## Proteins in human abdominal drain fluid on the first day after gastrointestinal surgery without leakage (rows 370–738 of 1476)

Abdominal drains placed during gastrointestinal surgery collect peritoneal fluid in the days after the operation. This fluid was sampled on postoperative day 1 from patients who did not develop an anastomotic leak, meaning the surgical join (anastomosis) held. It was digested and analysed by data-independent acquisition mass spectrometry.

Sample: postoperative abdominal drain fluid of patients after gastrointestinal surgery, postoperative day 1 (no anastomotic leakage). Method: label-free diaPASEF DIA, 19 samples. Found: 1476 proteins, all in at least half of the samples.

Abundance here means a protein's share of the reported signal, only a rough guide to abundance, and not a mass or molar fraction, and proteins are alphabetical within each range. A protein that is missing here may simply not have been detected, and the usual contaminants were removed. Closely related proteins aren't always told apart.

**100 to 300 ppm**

| symbol | protein |
| --- | --- |
| ACLY | ATP-citrate synthase |
| ACTN2 | Alpha-actinin-2 |
| ACTN4 | Alpha-actinin-4 |
| ADH1B | All-trans-retinol dehydrogenase [NAD(+)] ADH1B |
| ADSL | Adenylosuccinate lyase |
| ADSS2 | Adenylosuccinate synthetase isozyme 2 |
| AHNAK | Neuroblast differentiation-associated protein AHNAK |
| ALDH1A1 | Aldehyde dehydrogenase 1A1 |
| ALOX5AP | Arachidonate 5-lipoxygenase-activating protein |
| ANXA5 | Annexin A5 |
| ANXA6 | Annexin A6 |
| APEH | Acylamino-acid-releasing enzyme |
| APEX1 | DNA repair nuclease/redox regulator APEX1 |
| APOC4 | Apolipoprotein C-IV |
| ARF5 | ADP-ribosylation factor 5 |
| ARG1 | Arginase-1 |
| ARHGAP1 | Rho GTPase-activating protein 1 |
| ARHGDIA | Rho GDP-dissociation inhibitor 1 |
| BASP1 | Brain acid soluble protein 1 |
| BLVRA | Biliverdin reductase A |
| BTD | Biotinidase |
| C4BPB | C4b-binding protein beta chain |
| CAPZA1 | F-actin-capping protein subunit alpha-1 |
| CCT3 | T-complex protein 1 subunit gamma |
| CD163 | Scavenger receptor cysteine-rich type 1 protein M130 |
| CDC42 | Cell division control protein 42 homolog |
| CDH5 | Cadherin-5 |
| CETP | Cholesteryl ester transfer protein |
| CFHR3/CFHR4 | Complement factor H-related protein 3 |
| CFHR4 | Complement factor H-related protein 4 |
| CFHR5 | Complement factor H-related protein 5 |
| CLC | Galectin-10 |
| CNN2 | Calponin-2 |
| COL6A3 | Collagen alpha-3(VI) chain |
| CRISP3 | Cysteine-rich secretory protein 3 |
| CRTAC1 | Cartilage acidic protein 1 |
| CS | Citrate synthase, mitochondrial |
| CSTB | Cystatin-B |
| CTSD | Cathepsin D |
| CYBB | NADPH oxidase 2 |
| CYRIB | CYFIP-related Rac1 interactor B |
| EHD1 | EH domain-containing protein 1 |
| EIF5A | Eukaryotic translation initiation factor 5A-1 |
| EPB41 | Protein 4.1 |
| ESD | S-formylglutathione hydrolase |
| EZR | Ezrin |
| F13A1 | Coagulation factor XIII A chain |
| FABP4 | Fatty acid-binding protein, adipocyte |
| FAH | Fumarylacetoacetase |
| FCGBP | IgGFc-binding protein |
| FCGR3B/FCGR3A | Low affinity immunoglobulin gamma Fc region receptor III-B |
| FKBP1A | Peptidyl-prolyl cis-trans isomerase FKBP1A |
| GALE | UDP-glucose 4-epimerase |
| GGH | Gamma-glutamyl hydrolase |
| GLO1 | Lactoylglutathione lyase |
| GOT1 | Aspartate aminotransferase, cytoplasmic |
| GPX1 | Glutathione peroxidase 1 |
| GSS | Glutathione synthetase |
| H1-10 | Histone H1.10 |
| H2AZ1/H2AZ2 | Histone H2A.Z |
| HAGH | Hydroxyacylglutathione hydrolase, mitochondrial |
| HK3 | Hexokinase-3 |
| HMGB3 | High mobility group protein B3 |
| HNRNPC | Heterogeneous nuclear ribonucleoproteins C1/C2 |
| HPRT1 | Hypoxanthine-guanine phosphoribosyltransferase |
| HSP90B1 | Endoplasmin |
| HSPA5 | Endoplasmic reticulum chaperone BiP |
| HSPG2 | Basement membrane-specific heparan sulfate proteoglycan core protein |
| IDH1 | Isocitrate dehydrogenase [NADP] cytoplasmic |
| IGFBP2 | Insulin-like growth factor-binding protein 2 |
| IGFBP3 | Insulin-like growth factor-binding protein 3 |
| IGHV1-3 | Immunoglobulin heavy variable 1-3 |
| IGHV1-45 | Immunoglobulin heavy variable 1-45 |
| IGHV2-5 | Immunoglobulin heavy variable 2-5 |
| IGKV1-16 | Immunoglobulin kappa variable 1-16 |
| IGKV1-39/IGKV1D-39 | Immunoglobulin kappa variable 1-39 |
| IGKV1D-16 | Immunoglobulin kappa variable 1D-16 |
| IGLC7 | Immunoglobulin lambda constant 7 |
| IGLV1-36 | Immunoglobulin lambda variable 1-36 |
| IGLV3-25 | Immunoglobulin lambda variable 3-25 |
| IGLV3-27 | Immunoglobulin lambda variable 3-27 |
| IGLV5-45 | Immunoglobulin lambda variable 5-45 |
| IQGAP1 | Ras GTPase-activating-like protein IQGAP1 |
| ITLN1 | Intelectin-1 |
| LAMP2 | Lysosome-associated membrane glycoprotein 2 |
| LGALS3 | Galectin-3 |
| LMNA | Prelamin-A/C |
| MASP2 | Mannan-binding lectin serine protease 2 |
| MB | Myoglobin |
| MBL2 | Mannose-binding protein C |
| MST1 | Hepatocyte growth factor-like protein |
| NAGK | N-acetyl-D-glucosamine kinase |
| NAPRT | Nicotinate phosphoribosyltransferase |
| NCF2 | Neutrophil cytosol factor 2 |
| OLFM4 | Olfactomedin-4 |
| P4HB | Protein disulfide-isomerase |
| PA2G4 | Proliferation-associated protein 2G4 |
| PADI4 | Protein-arginine deiminase type-4 |
| PCMT1 | Protein-L-isoaspartate(D-aspartate) O-methyltransferase |
| PCOLCE | Procollagen C-endopeptidase enhancer 1 |
| PDIA3 | Protein disulfide-isomerase A3 |
| PGAM1 | Phosphoglycerate mutase 1 |
| PGM1 | Phosphoglucomutase-1 |
| PGM2 | Phosphopentomutase |
| PIGR | Polymeric immunoglobulin receptor |
| PLIN4 | Perilipin-4 |
| PSMA3 | Proteasome subunit alpha type-3 |
| PSMA4 | Proteasome subunit alpha type-4 |
| PSMA6 | Proteasome subunit alpha type-6 |
| PSMB1 | Proteasome subunit beta type-1 |
| PSMB2 | Proteasome subunit beta type-2 |
| PTGDS | Prostaglandin-H2 D-isomerase |
| PTPA | Serine/threonine-protein phosphatase 2A activator |
| PYCARD | Apoptosis-associated speck-like protein containing a CARD |
| PZP | Pregnancy zone protein |
| RAB11B | Ras-related protein Rab-11B |
| RAB7A | Ras-related protein Rab-7a |
| RAC1 | Ras-related C3 botulinum toxin substrate 1 |
| RETN | Resistin |
| RNASE2 | Non-secretory ribonuclease |
| RNH1 | Ribonuclease inhibitor |
| SERPINB10 | Serpin B10 |
| SOD2 | Superoxide dismutase [Mn], mitochondrial |
| ST13 | Hsc70-interacting protein |
| STIP1 | Stress-induced-phosphoprotein 1 |
| SUMO2 | Small ubiquitin-related modifier 2 |
| TAGLN2 | Transgelin-2 |
| TLN1 | Talin-1 |
| TNXB | Tenascin-X |
| TPM1 | Tropomyosin alpha-1 chain |
| TPM3 | Tropomyosin alpha-3 chain |
| TUBA4A | Tubulin alpha-4A chain |
| TUBB4B | Tubulin beta-4B chain |
| UBA1 | Ubiquitin-like modifier-activating enzyme 1 |
| UBE2N | Ubiquitin-conjugating enzyme E2 N |
| UBE2V1/UBE2V2 | Ubiquitin-conjugating enzyme E2 variant 1 |
| UGP2 | UTP--glucose-1-phosphate uridylyltransferase |
| VAT1 | Synaptic vesicle membrane protein VAT-1 homolog |
| VCAN | Versican core protein |
| VPS35 | Vacuolar protein sorting-associated protein 35 |
| YWHAH | 14-3-3 protein eta |

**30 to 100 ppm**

| gene | name |
| --- | --- |
| ABI1 | Abl interactor 1 |
| ABI3BP | Target of Nesh-SH3 |
| ACSL1 | Long-chain-fatty-acid--CoA ligase 1 |
| ADD2 | Beta-adducin |
| AIF1 | Allograft inflammatory factor 1 |
| AK2 | Adenylate kinase 2, mitochondrial |
| ALDH16A1 | Aldehyde dehydrogenase family 16 member A1 |
| ALDH9A1 | 4-trimethylaminobutyraldehyde dehydrogenase |
| ANG | Angiogenin |
| ANP32A | Acidic leucine-rich nuclear phosphoprotein 32 family member A |
| ANP32B | Acidic leucine-rich nuclear phosphoprotein 32 family member B |
| ANXA11 | Annexin A11 |
| ANXA4 | Annexin A4 |
| ANXA7 | Annexin A7 |
| AOC3 | Amine oxidase [copper-containing] 3 |
| AP1G1 | AP-1 complex subunit gamma-1 |
| AP2B1 | AP-2 complex subunit beta |
| AP2S1 | AP-2 complex subunit sigma |
| APRT | Adenine phosphoribosyltransferase |
| ASAH1 | Acid ceramidase |
| ATIC | Bifunctional purine biosynthesis protein ATIC |
| ATP5F1A | ATP synthase F(1) complex subunit alpha, mitochondrial |
| ATP6V1A | V-type proton ATPase catalytic subunit A |
| ATP6V1B2 | V-type proton ATPase subunit B, brain isoform |
| BLMH | Bleomycin hydrolase |
| BST1 | ADP-ribosyl cyclase/cyclic ADP-ribose hydrolase 2 |
| CAB39 | Calcium-binding protein 39 |
| CAND1 | Cullin-associated NEDD8-dissociated protein 1 |
| CCT2 | T-complex protein 1 subunit beta |
| CCT4 | T-complex protein 1 subunit delta |
| CCT5 | T-complex protein 1 subunit epsilon |
| CCT6A | T-complex protein 1 subunit zeta |
| CCT7 | T-complex protein 1 subunit eta |
| CD47 | Leukocyte surface antigen CD47 |
| CD93 | Complement component C1q receptor |
| CDA | Cytidine deaminase |
| CDC37 | Hsp90 co-chaperone Cdc37 |
| CHIT1 | Chitotriosidase-1 |
| COL18A1 | Collagen alpha-1(XVIII) chain |
| COL1A1 | Collagen alpha-1(I) chain |
| COL1A2 | Collagen alpha-2(I) chain |
| COL6A1 | Collagen alpha-1(VI) chain |
| CORO1C | Coronin-1C |
| CPNE1 | Copine-1 |
| CPNE3 | Copine-3 |
| CPPED1 | Serine/threonine-protein phosphatase CPPED1 |
| CSF1R | Macrophage colony-stimulating factor 1 receptor |
| CTBS | Di-N-acetylchitobiase |
| CTSC | Dipeptidyl peptidase 1 |
| CTSL | Procathepsin L |
| CTSS | Cathepsin S |
| CTSZ | Cathepsin Z |
| CYBA | Cytochrome b-245 light chain |
| DBNL | Drebrin-like protein |
| DCN | Decorin |
| DCXR | L-xylulose reductase |
| DDX39A/DDX39B | ATP-dependent RNA helicase DDX39A |
| DDX5/DDX17 | Probable ATP-dependent RNA helicase DDX5 |
| DMTN | Dematin |
| DPP3 | Dipeptidyl peptidase 3 |
| DPYSL2 | Dihydropyrimidinase-related protein 2 |
| EEF1G | Elongation factor 1-gamma |
| EHD4/EHD1 | EH domain-containing protein 4 |
| EIF4A1 | Eukaryotic initiation factor 4A-I |
| ENPP2 | Autotaxin |
| ERP29 | Endoplasmic reticulum resident protein 29 |
| F5 | Coagulation factor V |
| FBXO7 | F-box only protein 7 |
| FCGR3A | Low affinity immunoglobulin gamma Fc region receptor III-A |
| FCN2 | Ficolin-2 |
| FLOT1 | Flotillin-1 |
| FSTL1 | Follistatin-related protein 1 |
| GANAB | Neutral alpha-glucosidase AB |
| GBE1 | 1,4-alpha-glucan-branching enzyme |
| GCLC | Glutamate--cysteine ligase catalytic subunit |
| GDI1 | Rab GDP dissociation inhibitor alpha |
| GFUS | GDP-L-fucose synthase |
| GLIPR2 | Golgi-associated plant pathogenesis-related protein 1 |
| GLOD4 | Glyoxalase domain-containing protein 4 |
| GLRX | Glutaredoxin-1 |
| GMFG | Glia maturation factor gamma |
| GNB1 | Guanine nucleotide-binding protein G(I)/G(S)/G(T) subunit beta-1 |
| GNPDA1 | Glucosamine-6-phosphate deaminase 1 |
| H2BC26 | Histone H2B type 3-B |
| HBQ1 | Hemoglobin subunit theta-1 |
| HDGF | Hepatoma-derived growth factor |
| HDHD2 | Haloacid dehalogenase-like hydrolase domain-containing protein 2 |
| HMBS | Porphobilinogen deaminase |
| HNRNPA1 | Heterogeneous nuclear ribonucleoprotein A1 |
| HNRNPA3 | Heterogeneous nuclear ribonucleoprotein A3 |
| HNRNPD | Heterogeneous nuclear ribonucleoprotein D0 |
| HNRNPK | Heterogeneous nuclear ribonucleoprotein K |
| HNRNPL | Heterogeneous nuclear ribonucleoprotein L |
| HNRNPU | Heterogeneous nuclear ribonucleoprotein U |
| HSPA4 | Heat shock 70 kDa protein 4 |
| ICAM3 | Intercellular adhesion molecule 3 |
| IGF2 | Insulin-like growth factor 2 |
| IGF2R | Cation-independent mannose-6-phosphate receptor |
| IGFBP6 | Insulin-like growth factor-binding protein 6 |
| IGFBP7 | Insulin-like growth factor-binding protein 7 |
| IGHV3-73 | Immunoglobulin heavy variable 3-73 |
| IGHV3OR15-7 | Immunoglobulin heavy variable 3/OR15-7 (pseudogene) |
| IGKV1-27 | Immunoglobulin kappa variable 1-27 |
| IGKV1-8 | Immunoglobulin kappa variable 1-8 |
| IGKV1D-8 | Immunoglobulin kappa variable 1D-8 |
| IGKV2-40/IGKV2D-40 | Immunoglobulin kappa variable 2-40 |
| IGLV6-57 | Immunoglobulin lambda variable 6-57 |
| IL1RAP | Interleukin-1 receptor accessory protein |
| INPP5D | Phosphatidylinositol 3,4,5-trisphosphate 5-phosphatase 1 |
| KCTD12 | BTB/POZ domain-containing protein KCTD12 |
| KPNB1 | Importin subunit beta-1 |
| LASP1 | LIM and SH3 domain protein 1 |
| LBR | Delta(14)-sterol reductase LBR |
| LGALS1 | Galectin-1 |
| LMNB1 | Lamin-B1 |
| LXN | Latexin |
| LYPLA1 | Acyl-protein thioesterase 1 |
| MAN1A1 | Mannosyl-oligosaccharide 1,2-alpha-mannosidase IA |
| MAPK1 | Mitogen-activated protein kinase 1 |
| MAPK14 | Mitogen-activated protein kinase 14 |
| MASP1 | Mannan-binding lectin serine protease 1 |
| MCAM | Cell surface glycoprotein MUC18 |
| MDH2 | Malate dehydrogenase, mitochondrial |
| MINPP1 | Multiple inositol polyphosphate phosphatase 1 |
| MPST | 3-mercaptopyruvate sulfurtransferase |
| MYADM | Myeloid-associated differentiation marker |
| MYO15B | Unconventional myosin-XVB |
| NADK | NAD kinase |
| NCF4 | Neutrophil cytosol factor 4 |
| NCL | Nucleolin |
| NME2 | Nucleoside diphosphate kinase B |
| NPC2 | NPC intracellular cholesterol transporter 2 |
| NPEPPS | Puromycin-sensitive aminopeptidase |
| OAF | Out at first protein homolog |
| OLA1 | Obg-like ATPase 1 |
| PADI2 | Protein-arginine deiminase type-2 |
| PAFAH1B1 | Platelet-activating factor acetylhydrolase IB subunit beta |
| PAFAH1B2 | Platelet-activating factor acetylhydrolase IB subunit alpha2 |
| PAFAH1B3 | Platelet-activating factor acetylhydrolase IB subunit alpha1 |
| PCBP2 | Poly(rC)-binding protein 2 |
| PCYOX1 | Prenylcysteine oxidase 1 |
| PDCD6IP | Programmed cell death 6-interacting protein |
| PDXK | Pyridoxal kinase |
| PEPD | Xaa-Pro dipeptidase |
| PF4 | Platelet factor 4 |
| PFKL | ATP-dependent 6-phosphofructokinase, liver type |
| PGLS | 6-phosphogluconolactonase |
| PITHD1 | PITH domain-containing protein 1 |
| PLBD1 | Phospholipase B-like 1 |
| PLEC | Plectin |
| PLIN3 | Perilipin-3 |
| PLXDC2 | Plexin domain-containing protein 2 |
| PPP1CA/PPP1CB | Serine/threonine-protein phosphatase PP1-alpha catalytic subunit |
| PPP1R7 | Protein phosphatase 1 regulatory subunit 7 |
| PPP2R1A | Serine/threonine-protein phosphatase 2A 65 kDa regulatory subunit A alpha isoform |
| PPP3CA | Protein phosphatase 3 catalytic subunit alpha |
| PRG2 | Bone marrow proteoglycan |
| PRKACA | cAMP-dependent protein kinase catalytic subunit alpha |
| PRKCSH | Glucosidase 2 subunit beta |
| PROC | Vitamin K-dependent protein C |
| PROCR | Endothelial protein C receptor |
| PROZ | Vitamin K-dependent protein Z |
| PSMB4 | Proteasome subunit beta type-4 |
| PSMB6 | Proteasome subunit beta type-6 |
| PSMB7 | Proteasome subunit beta type-7 |
| PSMB8 | Proteasome subunit beta type-8 |
| PSMC2 | 26S proteasome regulatory subunit 7 |
| PSMD9 | 26S proteasome non-ATPase regulatory subunit 9 |
| PSME2 | Proteasome activator complex subunit 2 |
| PTPN6 | Tyrosine-protein phosphatase non-receptor type 6 |
| PTPRC | Receptor-type tyrosine-protein phosphatase C |
| PTX3 | Pentraxin-related protein PTX3 |
| PYGM | Glycogen phosphorylase, muscle form |
| RAB18 | Ras-related protein Rab-18 |
| RAB27A | Ras-related protein Rab-27A |
| RAB2A | Ras-related protein Rab-2A |
| RAB35 | Ras-related protein Rab-35 |
| RAB3D | Ras-related protein Rab-3D |
| RAB8B | Ras-related protein Rab-8B |
| RACK1 | Small ribosomal subunit protein RACK1 |
| RAD23B | UV excision repair protein RAD23 homolog B |
| RALA/RALB | Ras-related protein Ral-A |
| RNASE1 | Ribonuclease pancreatic |
| RNPEP | Aminopeptidase B |
| RPIA | Ribose-5-phosphate isomerase |
| RPS15A | Small ribosomal subunit protein uS8 |
| RPS25 | Small ribosomal subunit protein eS25 |
| RPS3 | Small ribosomal subunit protein uS3 |
| RSU1 | Ras suppressor protein 1 |
| RTN3 | Reticulon-3 |
| S100A11 | Protein S100-A11 |
| S100P | Protein S100-P |
| SERPINB2 | Plasminogen activator inhibitor 2 |
| SERPINE1 | Plasminogen activator inhibitor 1 |
| SH3BGRL | Adapter SH3BGRL |
| SNRPD3 | Small nuclear ribonucleoprotein Sm D3 |
| SPARC | SPARC |
| SPARCL1 | SPARC-like protein 1 |
| SPON1 | Spondin-1 |
| SPTAN1 | Spectrin alpha chain, non-erythrocytic 1 |
| SPTBN1 | Spectrin beta chain, non-erythrocytic 1 |
| SRI | Sorcin |
| STXBP2 | Syntaxin-binding protein 2 |
| SUB1 | Activated RNA polymerase II transcriptional coactivator p15 |
| TAGLN | Transgelin |
| TANGO2 | Transport and Golgi organization protein 2 homolog |
| TBCA | Tubulin-specific chaperone A |
| TCP1 | T-complex protein 1 subunit alpha |
| TFRC | Transferrin receptor protein 1 |
| TGM2 | Protein-glutamine gamma-glutamyltransferase 2 |
| TNC | Tenascin |
| TPD52L2 | Tumor protein D54 |
| TSN | Translin |
| TUBB | Tubulin beta chain |
| TXNL1 | Thioredoxin-like protein 1 |
| TYMP | Thymidine phosphorylase |
| UBE2L3 | Ubiquitin-conjugating enzyme E2 L3 |
| USP14 | Ubiquitin carboxyl-terminal hydrolase 14 |
| VASN | Vasorin |
| VASP | Vasodilator-stimulated phosphoprotein |
| VNN1 | Pantetheinase |
| WBP2 | WW domain-binding protein 2 |
| XPO1 | Exportin-1 |
| XRCC5 | X-ray repair cross-complementing protein 5 |
| XRCC6 | X-ray repair cross-complementing protein 6 |
| YWHAE | 14-3-3 protein epsilon |
| YWHAQ | 14-3-3 protein theta |
| ZYX | Zyxin |